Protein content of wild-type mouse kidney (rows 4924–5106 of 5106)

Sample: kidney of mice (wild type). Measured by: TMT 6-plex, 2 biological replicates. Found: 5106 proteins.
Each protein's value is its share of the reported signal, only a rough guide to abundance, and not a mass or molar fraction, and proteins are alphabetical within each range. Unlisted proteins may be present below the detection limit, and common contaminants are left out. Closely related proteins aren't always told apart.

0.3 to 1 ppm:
Abcc10 (ATP-binding cassette sub-family C member 10) [Q8R4P9]; Akap13 (A-kinase anchor protein 13) [E9Q394]; Akap8l (A-kinase anchor protein 8-like) [Q9R0L7]; Amy1 (Alpha-amylase 1) [P00687]; Angptl2 (Angiopoietin-related protein 2) [Q9R045]; Ankrd13c (Ankyrin repeat domain-containing protein 13C) [Q3UX43]; Anks6 (Ankyrin repeat and SAM domain-containing protein 6) [Q6GQX6]; Arf2 (ADP-ribosylation factor 2) [Q8BSL7]; Bet1l (BET1-like protein) [O35153]; Bod1l (Biorientation of chromosomes in cell division protein 1-like 1) [E9Q6J5]; Brd8 (Bromodomain-containing protein 8) [Q8R3B7]; Camsap1 (Calmodulin-regulated spectrin-associated protein 1) [A2AHC3]; Card10 (Caspase recruitment domain-containing protein 10) [P58660].
Cd180 (CD180 antigen) [Q62192]; Cdc27 (Cell division cycle protein 27 homolog) [A2A6Q5]; Cdk1 (Cyclin-dependent kinase 1) [P11440]; Chd6 (Chromodomain-helicase-DNA-binding protein 6) [A3KFM7]; Chuk (Inhibitor of nuclear factor kappa-B kinase subunit alpha) [Q60680]; Cln3 (Battenin) [Q61124]; Cnot10 (CCR4-NOT transcription complex subunit 10) [Q8BH15]; Col12a1 (Collagen alpha-1(XII) chain) [Q60847]; Dcaf1 (DDB1- and CUL4-associated factor 1) [Q80TR8]; Dcaf11 (DDB1- and CUL4-associated factor 11) [Q91VU6]; Dgkq (Diacylglycerol kinase theta) [Q6P5E8]; Dhps (Deoxyhypusine synthase) [Q3TXU5]; Dnajc21 (DnaJ homolog subfamily C member 21) [E9Q8D0].
Ehmt1 (Histone-lysine N-methyltransferase EHMT1) [Q5DW34]; Epha6 (Ephrin type-A receptor 6) [Q62413]; Evc2 (Limbin) [Q8K1G2]; Exoc6b (Exocyst complex component 6B) [A6H5Z3]; Fam83h (Protein FAM83H) [Q148V8]; Fbxl4 (F-box/LRR-repeat protein 4) [Q8BH70]; Fhod3 (FH1/FH2 domain-containing protein 3) [Q76LL6]; Flt4 (Vascular endothelial growth factor receptor 3) [P35917]; Glt8d1 (Glycosyltransferase 8 domain-containing protein 1) [Q6NSU3]; Gmeb2 (Glucocorticoid modulatory element-binding protein 2) [P58929]; Gprasp1 (G-protein coupled receptor-associated sorting protein 1) [Q5U4C1]; Gprc5a (Retinoic acid-induced protein 3) [Q8BHL4]; Gramd4 (GRAM domain-containing protein 4) [Q8CB44].
Hsd17b13 (17-beta-hydroxysteroid dehydrogenase 13) [Q8VCR2]; Igsf10 (Immunoglobulin superfamily member 10) [Q3V1M1]; Ipo8 (Importin-8) [Q7TMY7]; Jam2 (Junctional adhesion molecule B) [Q9JI59]; Kank4 (KN motif and ankyrin repeat domain-containing protein 4) [Q6P9J5]; Kif23 (Kinesin-like protein KIF23) [E9Q5G3]; Klhdc4 (Kelch domain-containing protein 4) [Q921I2]; Lats2 (Serine/threonine-protein kinase LATS2) [Q7TSJ6]; Ldhc (L-lactate dehydrogenase C chain) [P00342]; Lrp1b (Low-density lipoprotein receptor-related protein 1B) [Q9JI18]; Mark1 (Serine/threonine-protein kinase MARK1) [Q8VHJ5]; Mcf2l (Guanine nucleotide exchange factor DBS) [Q64096]; Mier1 (Mesoderm induction early response protein 1) [Q5UAK0].
Myadm (Myeloid-associated differentiation marker) [O35682]; Myzap (Myocardial zonula adherens protein) [Q3UIJ9]; Nhsl3 (NHS-like protein 3) [A2A7S8]; Ninl (Ninein-like protein) [Q6ZQ12]; Noa1 (Nitric oxide-associated protein 1) [Q9JJG9]; Nup188 (Nucleoporin NUP188) [Q6ZQH8]; Ogfod2 (2-oxoglutarate and iron-dependent oxygenase domain-containing protein 2) [Q9CQ04]; P2rx4 (P2X purinoceptor 4) [Q9JJX6]; Pacs2 (Phosphofurin acidic cluster sorting protein 2) [Q3V3Q7]; Pard3b (Partitioning defective 3 homolog B) [Q9CSB4]; Pld1 (Phospholipase D1) [Q9Z280]; Plxna1 (Plexin-A1) [P70206]; Prss8 (Prostasin) [Q9ESD1].
Ptpro (Receptor-type tyrosine-protein phosphatase O) [E9Q612]; Pwp2 (Periodic tryptophan protein 2 homolog) [Q8BU03]; Pwwp3b (PWWP domain-containing DNA repair factor 3B) [Q4VA55]; Pyroxd1 (Pyridine nucleotide-disulfide oxidoreductase domain-containing protein 1) [Q3TMV7]; Rb1cc1 (RB1-inducible coiled-coil protein 1) [Q9ESK9]; Rbmx2 (RNA-binding motif protein, X-linked 2) [Q8R0F5]; Rem1 (GTP-binding protein REM 1) [O35929]; Retreg1 (Reticulophagy regulator 1) [Q8VE91]; Sgca (Alpha-sarcoglycan) [P82350]; Slc4a8 (Electroneutral sodium bicarbonate exchanger 1) [Q8JZR6]; Smap (Small acidic protein) [Q9R0P4]; Smarcc1 (SWI/SNF complex subunit SMARCC1) [P97496]; Smcr8 (Guanine nucleotide exchange protein SMCR8) [Q3UMB5].
Sp1 (Transcription factor Sp1) [O89090]; Supt7l (STAGA complex 65 subunit gamma) [Q9CZV5]; Thap12 (52 kDa repressor of the inhibitor of the protein kinase) [Q9CUX1]; Tmem175 (Endosomal/lysosomal proton channel TMEM175) [Q9CXY1]; Trip4 (Activating signal cointegrator 1) [Q9QXN3]; Tsr1 (Pre-rRNA-processing protein TSR1 homolog) [Q5SWD9]; Tsr3 (18S rRNA aminocarboxypropyltransferase) [Q5HZH2]; Ttc17 (Tetratricopeptide repeat protein 17) [E9PVB5]; Ttc7b (Tetratricopeptide repeat protein 7B) [E9Q6P5]; Ubap1 (Ubiquitin-associated protein 1) [Q8BH48]; Ube3b (Ubiquitin-protein ligase E3B) [Q9ES34]; Ugt1a1 (UDP-glucuronosyltransferase 1A1) [Q63886]; Utp18 (U3 small nucleolar RNA-associated protein 18 homolog) [Q5SSI6].
Utp3 (Something about silencing protein 10) [Q9JI13]; Vangl1 (Vang-like protein 1) [Q80Z96]; Wdr59 (GATOR2 complex protein WDR59) [Q8C0M0]; Xiap (E3 ubiquitin-protein ligase XIAP) [Q60989]; Xpa (DNA repair protein complementing XP-A cells homolog) [Q64267]; Ybx2 (Y-box-binding protein 2) [Q9Z2C8]; Yipf1 (Protein YIPF1) [Q91VU1]; Zc3h14 (Zinc finger CCCH domain-containing protein 14) [Q8BJ05]; Zcchc8 (Zinc finger CCHC domain-containing protein 8) [Q9CYA6]; Zeb2 (Zinc finger E-box-binding homeobox 2) [Q9R0G7]; Zfp62 (Zinc finger protein 62) [Q8C827]; Zfyve27 (Protrudin) [Q3TXX3].

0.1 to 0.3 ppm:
Abcb1b (ATP-dependent translocase ABCB1) [P06795]; Anks1b (Ankyrin repeat and sterile alpha motif domain-containing protein 1B) [Q8BIZ1]; Arid4b (AT-rich interactive domain-containing protein 4B) [A2CG63]; Atg2a (Autophagy-related protein 2 homolog A) [Q6P4T0]; Bcl7b (B-cell CLL/lymphoma 7 protein family member B) [Q921K9]; Casp7 (Caspase-7) [P97864]; Cd72 (B-cell differentiation antigen CD72) [P21855]; Ciao2a (Cytosolic iron-sulfur assembly component 2A) [Q9DCL2]; Ddx51 (ATP-dependent RNA helicase DDX51) [Q6P9R1]; Dmwd (Dystrophia myotonica WD repeat-containing protein) [Q08274]; Ephb2 (Ephrin type-B receptor 2) [P54763]; Esrra (Steroid hormone receptor ERR1) [O08580]; Gmip (GEM-interacting protein) [Q6PGG2]; Gnat3 (Guanine nucleotide-binding protein G(t) subunit alpha-3) [Q3V3I2]; Grwd1 (Glutamate-rich WD repeat-containing protein 1) [Q810D6].
H2ax (Histone H2AX) [P27661]; Heatr5a (HEAT repeat-containing protein 5A) [Q5PRF0]; Herpud1 (Homocysteine-responsive endoplasmic reticulum-resident ubiquitin-like domain member 1 protein) [Q9JJK5]; Hgfac (Hepatocyte growth factor activator serine protease) [Q9R098]; Ino80 (Chromatin-remodeling ATPase INO80) [Q6ZPV2]; Ktn1 (Kinectin) [Q61595]; Mdc1 (Mediator of DNA damage checkpoint protein 1) [Q5PSV9]; Mettl13 (eEF1A lysine and N-terminal methyltransferase) [Q91YR5]; Mfn2 (Mitofusin-2) [Q80U63]; Mta1 (Metastasis-associated protein MTA1) [Q8K4B0]; Myo10 (Unconventional myosin-X) [F8VQB6]; Myo5a (Unconventional myosin-Va) [Q99104]; Nek8 (Serine/threonine-protein kinase Nek8) [Q91ZR4]; Nf2 (Merlin) [P46662]; Nudt10 (Diphosphoinositol polyphosphate phosphohydrolase 3-alpha) [P0C027].
Nudt11 (Diphosphoinositol polyphosphate phosphohydrolase 3-beta) [P0C028]; Paip2 (Polyadenylate-binding protein-interacting protein 2) [Q9D6V8]; Pcsk1n (ProSAAS) [Q9QXV0]; Pde4dip (Myomegalin) [Q80YT7]; Rab11a (Ras-related protein Rab-11A) [P62492]; Rab44 (Ras-related protein Rab-44) [Q8CB87]; Rasa2 (Ras GTPase-activating protein 2) [P58069]; Rbm10 (RNA-binding protein 10) [Q99KG3]; Reps2 (RalBP1-associated Eps domain-containing protein 2) [Q80XA6]; Retreg2 (Reticulophagy regulator 2) [Q6NS82]; Rrp12 (RRP12-like protein) [Q6P5B0]; Scnn1a (Epithelial sodium channel subunit alpha) [Q61180]; Senp7 (Sentrin-specific protease 7) [Q8BUH8]; Shb (SH2 domain-containing adapter protein B) [Q6PD21]; Shprh (E3 ubiquitin-protein ligase SHPRH) [Q7TPQ3].
Slc2a5 (Solute carrier family 2, facilitated glucose transporter member 5) [Q9WV38]; Stard9 (StAR-related lipid transfer protein 9) [Q80TF6]; Stx1b (Syntaxin-1B) [P61264]; Stx3 (Syntaxin-3) [Q64704]; Tmtc4 (Protein O-mannosyl-transferase TMTC4) [Q8BG19]; Top2a (DNA topoisomerase 2-alpha) [Q01320]; Traf6 (TNF receptor-associated factor 6) [P70196]; Trim11 (E3 ubiquitin-protein ligase TRIM11) [Q99PQ2]; Uba1y (Ubiquitin-like modifier-activating enzyme 1 Y) [P31254]; Ube2e3 (Ubiquitin-conjugating enzyme E2 E3) [P52483]; Vezt (Vezatin) [Q3ZK22]; Wnk4 (Serine/threonine-protein kinase WNK4) [Q80UE6]; Yif1a (Protein YIF1A) [Q91XB7]; Znf280d (Zinc finger protein 280D) [Q68FE8]; Zrsr2 (U2 small nuclear ribonucleoprotein auxiliary factor 35 kDa subunit-related protein 2) [Q62377].

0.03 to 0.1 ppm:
Ascc1 (Activating signal cointegrator 1 complex subunit 1) [Q9D8Z1]; Ccdc87 (Coiled-coil domain-containing protein 87) [Q8CDL9]; Ccnd1 (G1/S-specific cyclin-D1) [P25322]; Cit (Citron Rho-interacting kinase) [P49025]; Daxx (Death domain-associated protein 6) [O35613]; Dnajb4 (DnaJ homolog subfamily B member 4) [Q9D832]; H2bc3 (Histone H2B type 1-B) [Q64475]; Lratd1 (Protein LRATD1) [Q9D650]; Ncbp3 (Nuclear cap-binding protein subunit 3) [Q8BZR9]; Pgm5 (Phosphoglucomutase-like protein 5) [Q8BZF8]; Pip4k2b (Phosphatidylinositol 5-phosphate 4-kinase type-2 beta) [Q80XI4]; Pnkd (Probable thioesterase PNKD) [Q69ZP3]; Rffl (E3 ubiquitin-protein ligase rififylin) [Q6ZQM0]; Ring1 (E3 ubiquitin-protein ligase RING1) [O35730]; Serinc1 (Serine incorporator 1) [Q9QZI8]; Taf5 (Transcription initiation factor TFIID subunit 5) [Q8C092]; Ttf1 (Transcription termination factor 1) [Q62187].

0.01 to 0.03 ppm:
Grpel2 (GrpE protein homolog 2, mitochondrial) [O88396]; Rnf121 (E3 ubiquitin ligase Rnf121) [Q8R1Z9].

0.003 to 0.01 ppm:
Tph1 (Tryptophan 5-hydroxylase 1) [P17532].